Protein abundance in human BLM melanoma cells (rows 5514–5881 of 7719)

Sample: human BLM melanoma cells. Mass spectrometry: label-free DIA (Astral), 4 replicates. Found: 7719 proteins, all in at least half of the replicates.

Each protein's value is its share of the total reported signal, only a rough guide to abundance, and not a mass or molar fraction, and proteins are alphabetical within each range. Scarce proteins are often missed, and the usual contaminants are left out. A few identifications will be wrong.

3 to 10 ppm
- ABCB8 (Mitochondrial potassium channel ATP-binding subunit) [Q9NUT2]
- ABCC5 (ATP-binding cassette sub-family C member 5) [O15440]
- ABL1 (Tyrosine-protein kinase ABL1) [P00519]
- ACVR1 (Activin receptor type-1) [Q04771]
- ACYP2 (Acylphosphatase-2) [P14621]
- AGPAT1 (1-acyl-sn-glycerol-3-phosphate acyltransferase alpha) [Q99943]
- AHR (Aryl hydrocarbon receptor) [P35869]
- AKAP11 (A-kinase anchor protein 11) [Q9UKA4]
- ALAS1 (5-aminolevulinate synthase, non-specific, mitochondrial) [P13196]
- ALG10/ALG10B (Dol-P-Glc:Glc(2)Man(9)GlcNAc(2)-PP-Dol alpha-1,2-glucosyltransferase) [Q5BKT4]
- ALG11 (GDP-Man:Man(3)GlcNAc(2)-PP-Dol alpha-1,2-mannosyltransferase) [Q2TAA5]
- ALKBH1 (Nucleic acid dioxygenase ALKBH1) [Q13686]
- ALKBH6 (Probable RNA/DNA demethylase ALKBH6) [Q3KRA9]
- ALKBH7 (Alpha-ketoglutarate-dependent dioxygenase alkB homolog 7, mitochondrial) [Q9BT30]
- AMBRA1 (Activating molecule in BECN1-regulated autophagy protein 1) [Q9C0C7]
- AMMECR1L (AMMECR1-like protein) [Q6DCA0]
- AMZ2 (Archaemetzincin-2) [Q86W34]
- ANAPC16 (Anaphase-promoting complex subunit 16) [Q96DE5]
- ANGEL2 (Protein angel homolog 2) [Q5VTE6]
- ANKRD16 (Ankyrin repeat domain-containing protein 16) [Q6P6B7]
- ANKRD26 (Ankyrin repeat domain-containing protein 26) [Q9UPS8]
- ANKRD27 (Ankyrin repeat domain-containing protein 27) [Q96NW4]
- AP4M1 (AP-4 complex subunit mu-1) [O00189]
- APH1A (Gamma-secretase subunit APH-1A) [Q96BI3]
- ARAP3 (Arf-GAP with Rho-GAP domain, ANK repeat and PH domain-containing protein 3) [Q8WWN8]
- ARHGAP10 (Rho GTPase-activating protein 10) [A1A4S6]
- ARL15 (ADP-ribosylation factor-like protein 15) [Q9NXU5]
- ARL5B (ADP-ribosylation factor-like protein 5B) [Q96KC2]
- ARMCX2 (Armadillo repeat-containing X-linked protein 2) [Q7L311]
- ARSB (Arylsulfatase B) [P15848]
- ASXL2 (Putative Polycomb group protein ASXL2) [Q76L83]
- ATF1 (Cyclic AMP-dependent transcription factor ATF-1) [P18846]
- ATF7 (Cyclic AMP-dependent transcription factor ATF-7) [P17544]
- ATN1 (Atrophin-1) [P54259]
- ATP7A (Copper-transporting ATPase 1) [Q04656]
- ATRIP (ATR-interacting protein) [Q8WXE1]
- ATXN1L (Ataxin-1-like) [P0C7T5]
- BABAM1 (BRISC and BRCA1-A complex member 1) [Q9NWV8]
- BACH1 (Transcription regulator protein BACH1) [O14867]
- BBX (HMG box transcription factor BBX) [Q8WY36]
- BCORL1 (BCL-6 corepressor-like protein 1) [Q5H9F3]
- BLK (Tyrosine-protein kinase Blk) [P51451]
- BLTP3B (Bridge-like lipid transfer protein family member 3B) [A0JNW5]
- BNIP3L (BCL2/adenovirus E1B 19 kDa protein-interacting protein 3-like) [O60238]
- BORCS6 (BLOC-1-related complex subunit 6) [Q96GS4]
- BRD1 (Bromodomain-containing protein 1) [O95696]
- BRD7 (Bromodomain-containing protein 7) [Q9NPI1]
- BRIP1 (Fanconi anemia group J protein) [Q9BX63]
- BTN2A1 (Butyrophilin subfamily 2 member A1) [Q7KYR7]
- C5orf22 (UPF0489 protein C5orf22) [Q49AR2]
- CACHD1 (VWFA and cache domain-containing protein 1) [Q5VU97]
- CACUL1 (CDK2-associated and cullin domain-containing protein 1) [Q86Y37]
- CALCOCO2 (Calcium-binding and coiled-coil domain-containing protein 2) [Q13137]
- CAMKK2 (Calcium/calmodulin-dependent protein kinase kinase 2) [Q96RR4]
- CAPN5 (Calpain-5) [O15484]
- CARMIL1 (F-actin-uncapping protein LRRC16A) [Q5VZK9]
- CASP1 (Caspase-1) [P29466]
- CBX4 (E3 SUMO-protein ligase CBX4) [O00257]
- CCDC174 (Coiled-coil domain-containing protein 174) [Q6PII3]
- CCDC175 (Coiled-coil domain-containing protein 175) [P0C221]
- CCDC97 (Coiled-coil domain-containing protein 97) [Q96F63]
- CCNDBP1 (Cyclin-D1-binding protein 1) [O95273]
- CDC25C (M-phase inducer phosphatase 3) [P30307]
- CDC7 (Cell division cycle 7-related protein kinase) [O00311]
- CDK10 (Cyclin-dependent kinase 10) [Q15131]
- CDK8 (Cyclin-dependent kinase 8) [P49336]
- CDKN2C (Cyclin-dependent kinase 4 inhibitor C) [P42773]
- CDS2 (Phosphatidate cytidylyltransferase 2) [O95674]
- CENPI (Centromere protein I) [Q92674]
- CENPL (Centromere protein L) [Q8N0S6]
- CENPQ (Centromere protein Q) [Q7L2Z9]
- CENPS (Centromere protein S) [Q8N2Z9]
- CENPU (Centromere protein U) [Q71F23]
- CEP135 (Centrosomal protein of 135 kDa) [Q66GS9]
- CEP152 (Centrosomal protein of 152 kDa) [O94986]
- CEP290 (Centrosomal protein of 290 kDa) [O15078]
- CEP76 (Centrosomal protein of 76 kDa) [Q8TAP6]
- CEP78 (Centrosomal protein of 78 kDa) [Q5JTW2]
- CHCHD1 (Small ribosomal subunit protein mS37) [Q96BP2]
- CHD9 (Chromodomain-helicase-DNA-binding protein 9) [Q3L8U1]
- CHEK2 (Serine/threonine-protein kinase Chk2) [O96017]
- CLEC11A (C-type lectin domain family 11 member A) [Q9Y240]
- CLEC16A (Protein CLEC16A) [Q2KHT3]
- CLGN (Calmegin) [O14967]
- CLSTN1 (Calsyntenin-1) [O94985]
- CMC4 (Cx9C motif-containing protein 4) [P56277]
- CNOT8 (CCR4-NOT transcription complex subunit 8) [Q9UFF9]
- COA5 (Cytochrome c oxidase assembly factor 5) [Q86WW8]
- COL5A2 (Collagen alpha-2(V) chain) [P05997]
- COQ3 (Ubiquinone biosynthesis O-methyltransferase, mitochondrial) [Q9NZJ6]
- COQ7 (NADPH-dependent 3-demethoxyubiquinone 3-hydroxylase, mitochondrial) [Q99807]
- COQ8B (Atypical kinase COQ8B, mitochondrial) [Q96D53]
- CRADD (Death domain-containing protein CRADD) [P78560]
- CRYL1 (Lambda-crystallin homolog) [Q9Y2S2]
- CTDNEP1 (CTD nuclear envelope phosphatase 1) [O95476]
- CTNNA2 (Catenin alpha-2) [P26232]
- CTNNB1 (Catenin beta-1) [P35222]
- CXXC1 (CXXC-type zinc finger protein 1) [Q9P0U4]
- CYSTM1 (Cysteine-rich and transmembrane domain-containing protein 1) [Q9H1C7]
- DCAF15 (DDB1- and CUL4-associated factor 15) [Q66K64]
- DCUN1D4 (DCN1-like protein 4) [Q92564]
- DDX11/DDX11L8 (ATP-dependent DNA helicase DDX11) [Q96FC9]
- DECR2 (Peroxisomal 2,4-dienoyl-CoA reductase [(3E)-enoyl-CoA-producing]) [Q9NUI1]
- DFFB (DNA fragmentation factor subunit beta) [O76075]
- DGAT1 (Diacylglycerol O-acyltransferase 1) [O75907]
- DHRS13 (Dehydrogenase/reductase SDR family member 13) [Q6UX07]
- DIPK2A (Divergent protein kinase domain 2A) [Q8NDZ4]
- DNAJC21 (DnaJ homolog subfamily C member 21) [Q5F1R6]
- DNAJC30 (DnaJ homolog subfamily C member 30, mitochondrial) [Q96LL9]
- DOCK11 (Dedicator of cytokinesis protein 11) [Q5JSL3]
- DOCK4 (Dedicator of cytokinesis protein 4) [Q8N1I0]
- DOCK9 (Dedicator of cytokinesis protein 9) [Q9BZ29]
- DPF1 (Zinc finger protein neuro-d4) [Q92782]
- DTNBP1 (Dysbindin) [Q96EV8]
- DYRK1A (Dual specificity tyrosine-phosphorylation-regulated kinase 1A) [Q13627]
- EBAG9 (Receptor-binding cancer antigen expressed on SiSo cells) [O00559]
- ELMOD2 (ELMO domain-containing protein 2) [Q8IZ81]
- EMSY (BRCA2-interacting transcriptional repressor EMSY) [Q7Z589]
- ENOSF1 (Mitochondrial enolase superfamily member 1) [Q7L5Y1]
- EOGT (EGF domain-specific O-linked N-acetylglucosamine transferase) [Q5NDL2]
- ESS2 (Splicing factor ESS-2 homolog) [Q96DF8]
- ETV3 (ETS translocation variant 3) [P41162]
- FAM20B (Glycosaminoglycan xylosylkinase) [O75063]
- FASTKD1 (FAST kinase domain-containing protein 1, mitochondrial) [Q53R41]
- FAT1 (Protocadherin Fat 1) [Q14517]
- FBXL3 (F-box/LRR-repeat protein 3) [Q9UKT7]
- FBXO11 (F-box only protein 11) [Q86XK2]
- FBXO21 (F-box only protein 21) [O94952]
- FBXO5 (F-box only protein 5) [Q9UKT4]
- FHDC1 (FH2 domain-containing protein 1) [Q9C0D6]
- FLCN (Folliculin) [Q8NFG4]
- FLVCR1 (Choline/ethanolamine transporter FLVCR1) [Q9Y5Y0]
- FOXP1 (Forkhead box protein P1) [Q9H334]
- FRMD6 (FERM domain-containing protein 6) [Q96NE9]
- FRRS1 (Ferric-chelate reductase 1) [Q6ZNA5]
- FUNDC1 (FUN14 domain-containing protein 1) [Q8IVP5]
- GALK2 (N-acetylgalactosamine kinase) [Q01415]
- GEMIN8 (Gem-associated protein 8) [Q9NWZ8]
- GMEB2 (Glucocorticoid modulatory element-binding protein 2) [Q9UKD1]
- GNA14 (Guanine nucleotide-binding protein subunit alpha-14) [O95837]
- GON7 (EKC/KEOPS complex subunit GON7) [Q9BXV9]
- GPRIN1 (G protein-regulated inducer of neurite outgrowth 1) [Q7Z2K8]
- GSKIP (GSK3B-interacting protein) [Q9P0R6]
- GTF2A1 (Transcription initiation factor IIA subunit 1) [P52655]
- HPS3 (BLOC-2 complex member HPS3) [Q969F9]
- HSCB (Iron-sulfur cluster co-chaperone protein HscB) [Q8IWL3]
- HTT (Huntingtin) [P42858]
- HUS1 (Checkpoint protein HUS1) [O60921]
- IBTK (Inhibitor of Bruton tyrosine kinase) [Q9P2D0]
- IFIH1 (Interferon-induced helicase C domain-containing protein 1) [Q9BYX4]
- IFT57 (Intraflagellar transport protein 57 homolog) [Q9NWB7]
- IFT70B/IFT70A (Intraflagellar transport protein 70B) [Q8N4P2]
- IKBKB (Inhibitor of nuclear factor kappa-B kinase subunit beta) [O14920]
- INO80 (Chromatin-remodeling ATPase INO80) [Q9ULG1]
- INPP5F (Phosphatidylinositide phosphatase SAC2) [Q9Y2H2]
- INTS2 (Integrator complex subunit 2) [Q9H0H0]
- IQSEC1 (IQ motif and SEC7 domain-containing protein 1) [Q6DN90]
- JADE2 (E3 ubiquitin-protein ligase Jade-2) [Q9NQC1]
- KANSL3 (KAT8 regulatory NSL complex subunit 3) [Q9P2N6]
- KAT6A (Histone acetyltransferase KAT6A) [Q92794]
- KAT8 (Histone acetyltransferase KAT8) [Q9H7Z6]
- KATNA1 (Katanin p60 ATPase-containing subunit A1) [O75449]
- KATNAL1 (Katanin p60 ATPase-containing subunit A-like 1) [Q9BW62]
- KCTD3 (BTB/POZ domain-containing protein KCTD3) [Q9Y597]
- KDM2B (Lysine-specific demethylase 2B) [Q8NHM5]
- KDM4A (Lysine-specific demethylase 4A) [O75164]
- KDM5A (Lysine-specific demethylase 5A) [P29375]
- KHNYN (Protein KHNYN) [O15037]
- KIAA0930 (Uncharacterized protein KIAA0930) [Q6ICG6]
- KIF5C (Kinesin heavy chain isoform 5C) [O60282]
- KLHL18 (Kelch-like protein 18) [O94889]
- KLHL36 (Kelch-like protein 36) [Q8N4N3]
- KYNU (Kynureninase) [Q16719]
- LAMA5 (Laminin subunit alpha-5) [O15230]
- LCLAT1 (Lysocardiolipin acyltransferase 1) [Q6UWP7]
- LDAH (Lipid droplet-associated hydrolase) [Q9H6V9]
- LIPA (Lysosomal acid lipase/cholesteryl ester hydrolase) [P38571]
- LOX (Protein-lysine 6-oxidase) [P28300]
- LTBR (Tumor necrosis factor receptor superfamily member 3) [P36941]
- MAD2L2 (Mitotic spindle assembly checkpoint protein MAD2B) [Q9UI95]
- MADD (MAP kinase-activating death domain protein) [Q8WXG6]
- MAFF (Transcription factor MafF) [Q9ULX9]
- MAGED1 (Melanoma-associated antigen D1) [Q9Y5V3]
- MAN1A2 (Mannosyl-oligosaccharide 1,2-alpha-mannosidase IB) [O60476]
- MANBAL (Protein MANBAL) [Q9NQG1]
- MAPKAP1 (Target of rapamycin complex 2 subunit MAPKAP1) [Q9BPZ7]
- MBNL1 (Muscleblind-like protein 1) [Q9NR56]
- MCRS1 (Microspherule protein 1) [Q96EZ8]
- MELK (Maternal embryonic leucine zipper kinase) [Q14680]
- MGAT5 (Alpha-1,6-mannosylglycoprotein 6-beta-N-acetylglucosaminyltransferase A) [Q09328]
- MIEF1 (Mitochondrial dynamics protein MIEF1) [Q9NQG6]
- MINK1 (Misshapen-like kinase 1) [Q8N4C8]
- MNT (Max-binding protein MNT) [Q99583]
- MRS2 (Magnesium transporter MRS2 homolog, mitochondrial) [Q9HD23]
- MRTFB (Myocardin-related transcription factor B) [Q9ULH7]
- MTF2 (Metal-response element-binding transcription factor 2) [Q9Y483]
- MTFR1L (Mitochondrial fission regulator 1-like) [Q9H019]
- MTIF3 (Translation initiation factor IF-3, mitochondrial) [Q9H2K0]
- MTMR14 (Phosphatidylinositol-3,5-bisphosphate 3-phosphatase MTMR14) [Q8NCE2]
- NAA11 (N-alpha-acetyltransferase 11) [Q9BSU3]
- NADK (NAD kinase) [O95544]
- NADSYN1 (Glutamine-dependent NAD(+) synthetase) [Q6IA69]
- NAF1 (H/ACA ribonucleoprotein complex non-core subunit NAF1) [Q96HR8]
- NAGPA (N-acetylglucosamine-1-phosphodiester alpha-N-acetylglucosaminidase) [Q9UK23]
- NAT1 (Arylamine N-acetyltransferase 1) [P18440]
- NCBP2 (Nuclear cap-binding protein subunit 2) [P52298]
- NCOA7 (Nuclear receptor coactivator 7) [Q8NI08]
- NEK1 (Serine/threonine-protein kinase Nek1) [Q96PY6]
- NFATC2IP (NFATC2-interacting protein) [Q8NCF5]
- NKIRAS1 (NF-kappa-B inhibitor-interacting Ras-like protein 1) [Q9NYS0]
- NPAT (Protein NPAT) [Q14207]
- NPEPL1 (Probable aminopeptidase NPEPL1) [Q8NDH3]
- NR2F6 (Nuclear receptor subfamily 2 group F member 6) [P10588]
- NSL1 (Kinetochore-associated protein NSL1 homolog) [Q96IY1]
- NSUN6 (tRNA (cytosine(72)-C(5))-methyltransferase NSUN6) [Q8TEA1]
- NTAN1 (Protein N-terminal asparagine amidohydrolase) [Q96AB6]
- NTHL1 (Endonuclease III-like protein 1) [P78549]
- OSTM1 (Osteopetrosis-associated transmembrane protein 1) [Q86WC4]
- OVCA2 (Esterase OVCA2) [Q8WZ82]
- PALD1 (Paladin) [Q9ULE6]
- PCGF6 (Polycomb group RING finger protein 6) [Q9BYE7]
- PDCL (Phosducin-like protein) [Q13371]
- PDK2 ([Pyruvate dehydrogenase (acetyl-transferring)] kinase isozyme 2, mitochondrial) [Q15119]
- PECR (Peroxisomal trans-2-enoyl-CoA reductase) [Q9BY49]
- PEX6 (Peroxisomal ATPase PEX6) [Q13608]
- PHAF1 (Phagosome assembly factor 1) [Q9BSU1]
- PHF21A (PHD finger protein 21A) [Q96BD5]
- PI4KA (Phosphatidylinositol 4-kinase alpha) [P42356]
- PIAS1 (E3 SUMO-protein ligase PIAS1) [O75925]
- PIGU (GPI-anchor transamidase component PIGU) [Q9H490]
- PIGX (GPI alpha-1,4-mannosyltransferase I, stabilizing subunit) [Q8TBF5]
- PIK3R1 (Phosphatidylinositol 3-kinase regulatory subunit alpha) [P27986]
- PIP4P2 (Type 2 phosphatidylinositol 4,5-bisphosphate 4-phosphatase) [Q8N4L2]
- PKD2 (Polycystin-2) [Q13563]
- PKN1 (Serine/threonine-protein kinase N1) [Q16512]
- PLEKHA1 (Pleckstrin homology domain-containing family A member 1) [Q9HB21]
- PLEKHA2 (Pleckstrin homology domain-containing family A member 2) [Q9HB19]
- PMS2 (Mismatch repair endonuclease PMS2) [P54278]
- PNMA1 (Paraneoplastic antigen Ma1) [Q8ND90]
- POT1 (Protection of telomeres protein 1) [Q9NUX5]
- PPP2R3A (Serine/threonine-protein phosphatase 2A regulatory subunit B'' subunit alpha) [Q06190]
- PPP4R3B (Serine/threonine-protein phosphatase 4 regulatory subunit 3B) [Q5MIZ7]
- PRELID3B (PRELI domain containing protein 3B) [Q9Y3B1]
- PRKD2 (Serine/threonine-protein kinase D2) [Q9BZL6]
- PRR12 (Proline-rich protein 12) [Q9ULL5]
- PTAR1 (Protein prenyltransferase alpha subunit repeat-containing protein 1) [Q7Z6K3]
- PTPN18 (Tyrosine-protein phosphatase non-receptor type 18) [Q99952]
- PTPRG (Receptor-type tyrosine-protein phosphatase gamma) [P23470]
- PYGO2 (Pygopus homolog 2) [Q9BRQ0]
- R3HCC1 (R3H and coiled-coil domain-containing protein 1) [Q9Y3T6]
- RAB6B (Ras-related protein Rab-6B) [Q9NRW1]
- RABIF (Guanine nucleotide exchange factor MSS4) [P47224]
- RABL2A/RABL2B (Rab-like protein 2A) [Q9UBK7]
- RAD54B (DNA repair and recombination protein RAD54B) [Q9Y620]
- RAP2C (Ras-related protein Rap-2c) [Q9Y3L5]
- RASA2 (Ras GTPase-activating protein 2) [Q15283]
- RC3H1 (Roquin-1) [Q5TC82]
- RECQL5 (ATP-dependent DNA helicase Q5) [O94762]
- RERE (Arginine-glutamic acid dipeptide repeats protein) [Q9P2R6]
- RFWD3 (E3 ubiquitin-protein ligase RFWD3) [Q6PCD5]
- RIPK2 (Receptor-interacting serine/threonine-protein kinase 2) [O43353]
- RMI1 (RecQ-mediated genome instability protein 1) [Q9H9A7]
- RPUSD4 (Pseudouridylate synthase RPUSD4, mitochondrial) [Q96CM3]
- RSAD1 (Radical S-adenosyl methionine domain-containing protein 1, mitochondrial) [Q9HA92]
- RSPRY1 (RING finger and SPRY domain-containing protein 1) [Q96DX4]
- RUNX2 (Runt-related transcription factor 2) [Q13950]
- S100A4 (Protein S100-A4) [P26447]
- SACS (Sacsin) [Q9NZJ4]
- SAMD4A (Protein Smaug homolog 1) [Q9UPU9]
- SELENOO (Protein adenylyltransferase SelO, mitochondrial) [Q9BVL4]
- SEPHS2 (Selenide, water dikinase 2) [Q99611]
- SEPTIN6 (Septin-6) [Q14141]
- SERF1A (Small EDRK-rich factor 1) [O75920]
- SERPINE2 (Glia-derived nexin) [P07093]
- SFRP1 (Secreted frizzled-related protein 1) [Q8N474]
- SGSH (N-sulphoglucosamine sulphohydrolase) [P51688]
- SGTB (Small glutamine-rich tetratricopeptide repeat-containing protein beta) [Q96EQ0]
- SH3PXD2B (SH3 and PX domain-containing protein 2B) [A1X283]
- SIK2 (Serine/threonine-protein kinase SIK2) [Q9H0K1]
- SLC25A28 (Mitoferrin-2) [Q96A46]
- SLC26A6 (Solute carrier family 26 member 6) [Q9BXS9]
- SLC37A4 (Glucose-6-phosphate exchanger SLC37A4) [O43826]
- SLC5A6 (Sodium-dependent multivitamin transporter) [Q9Y289]
- SLC6A6 (Sodium- and chloride-dependent taurine transporter) [P31641]
- SMAD3 (Mothers against decapentaplegic homolog 3) [P84022]
- SMG7 (Nonsense-mediated mRNA decay factor SMG7) [Q92540]
- SMIM26 (Small integral membrane protein 26) [A0A096LP01]
- SNAPIN (SNARE-associated protein Snapin) [O95295]
- SNX11 (Sorting nexin-11) [Q9Y5W9]
- SNX7 (Sorting nexin-7) [Q9UNH6]
- SP110 (Sp110 nuclear body protein) [Q9HB58]
- SPATA2 (Spermatogenesis-associated protein 2) [Q9UM82]
- SPG7 (Mitochondrial inner membrane m-AAA protease component paraplegin) [Q9UQ90]
- SSH3 (Protein phosphatase Slingshot homolog 3) [Q8TE77]
- STAMBPL1 (AMSH-like protease) [Q96FJ0]
- STAT5B (Signal transducer and activator of transcription 5B) [P51692]
- STK17A (Serine/threonine-protein kinase 17A) [Q9UEE5]
- STK17B (Serine/threonine-protein kinase 17B) [O94768]
- STX10 (Syntaxin-10) [O60499]
- STXBP4 (Syntaxin-binding protein 4) [Q6ZWJ1]
- SUMF1 (Formylglycine-generating enzyme) [Q8NBK3]
- SUOX (Sulfite oxidase, mitochondrial) [P51687]
- SURF1 (Surfeit locus protein 1) [Q15526]
- SYDE1 (Rho GTPase-activating protein SYDE1) [Q6ZW31]
- SYNJ2 (Synaptojanin-2) [O15056]
- SYT11 (Synaptotagmin-11) [Q9BT88]
- TAOK2 (Serine/threonine-protein kinase TAO2) [Q9UL54]
- TBC1D22A (TBC1 domain family member 22A) [Q8WUA7]
- TCEANC2 (Transcription elongation factor A N-terminal and central domain-containing protein 2) [Q96MN5]
- TCIRG1 (V-type proton ATPase 116 kDa subunit a 3) [Q13488]
- TDRKH (Tudor and KH domain-containing protein) [Q9Y2W6]
- TGFBI (Transforming growth factor-beta-induced protein ig-h3) [Q15582]
- TGS1 (Trimethylguanosine synthase) [Q96RS0]
- TIFA (TRAF-interacting protein with FHA domain-containing protein A) [Q96CG3]
- TLE1 (Transducin-like enhancer protein 1) [Q04724]
- TLE3 (Transducin-like enhancer protein 3) [Q04726]
- TMEM131 (Transmembrane protein 131) [Q92545]
- TMEM168 (Transmembrane protein 168) [Q9H0V1]
- TMEM35B (Transmembrane protein 35B) [Q8NCS4]
- TMEM50A (Transmembrane protein 50A) [O95807]
- TMEM65 (Transmembrane protein 65) [Q6PI78]
- TREX1 (Three-prime repair exonuclease 1) [Q9NSU2]
- TRIM16 (Tripartite motif-containing protein 16) [O95361]
- TRIM4 (E3 ubiquitin-protein ligase TRIM4) [Q9C037]
- TRIT1 (tRNA dimethylallyltransferase) [Q9H3H1]
- TRPC4AP (Short transient receptor potential channel 4-associated protein) [Q8TEL6]
- TRPS1 (Zinc finger transcription factor Trps1) [Q9UHF7]
- TSC22D4 (TSC22 domain family protein 4) [Q9Y3Q8]
- TTC13 (Tetratricopeptide repeat protein 13) [Q8NBP0]
- TTC17 (Tetratricopeptide repeat protein 17) [Q96AE7]
- TTC28 (Tetratricopeptide repeat protein 28) [Q96AY4]
- TTC39C (Tetratricopeptide repeat protein 39C) [Q8N584]
- TTC5 (Tetratricopeptide repeat protein 5) [Q8N0Z6]
- TTC9C (Tetratricopeptide repeat protein 9C) [Q8N5M4]
- TTF1 (Transcription termination factor 1) [Q15361]
- UBE2C (Ubiquitin-conjugating enzyme E2 C) [O00762]
- UBR3 (E3 ubiquitin-protein ligase UBR3) [Q6ZT12]
- UVRAG (UV radiation resistance-associated gene protein) [Q9P2Y5]
- VEZT (Vezatin) [Q9HBM0]
- VPS41 (Vacuolar protein sorting-associated protein 41 homolog) [P49754]
- WASHC2A (WASH complex subunit 2A) [Q641Q2]
- WDR4 (tRNA (guanine-N(7)-)-methyltransferase non-catalytic subunit WDR4) [P57081]
- WDR41 (WD repeat-containing protein 41) [Q9HAD4]
- WDR91 (WD repeat-containing protein 91) [A4D1P6]
- WDSUB1 (WD repeat, SAM and U-box domain-containing protein 1) [Q8N9V3]
- WDTC1 (WD and tetratricopeptide repeats protein 1) [Q8N5D0]
- WEE1 (Wee1-like protein kinase) [P30291]
- WRAP73 (WD repeat-containing protein WRAP73) [Q9P2S5]
- WRN (Bifunctional 3'-5' exonuclease/ATP-dependent helicase WRN) [Q14191]
- WWTR1 (WW domain-containing transcription regulator protein 1) [Q9GZV5]
- XPA (DNA repair protein complementing XP-A cells) [P23025]
- YBEY (Endoribonuclease YbeY) [P58557]
- ZBTB21 (Zinc finger and BTB domain-containing protein 21) [Q9ULJ3]
- ZCCHC17 (Zinc finger CCHC domain-containing protein 17) [Q9NP64]
- ZCCHC4 (rRNA N(6)-adenosine-methyltransferase ZCCHC4) [Q9H5U6]
- ZFTRAF1 (Zinc finger TRAF-type-containing protein 1) [P0DTL6]
- ZFYVE26 (Zinc finger FYVE domain-containing protein 26) [Q68DK2]
- ZHX2 (Zinc fingers and homeoboxes protein 2) [Q9Y6X8]
- ZNF146 (Zinc finger protein OZF) [Q15072]
- ZNF281 (Zinc finger protein 281) [Q9Y2X9]
- ZNF316 (Zinc finger protein 316) [A6NFI3]
- ZNF444 (Zinc finger protein 444) [Q8N0Y2]
- ZNF581 (Zinc finger protein 581) [Q9P0T4]
- ZNF668 (Zinc finger protein 668) [Q96K58]
- ZNF687 (Zinc finger protein 687) [Q8N1G0]
- ZNF740 (Zinc finger protein 740) [Q8NDX6]
- ZNF800 (Zinc finger protein 800) [Q2TB10]
- ZNRF2 (E3 ubiquitin-protein ligase ZNRF2) [Q8NHG8]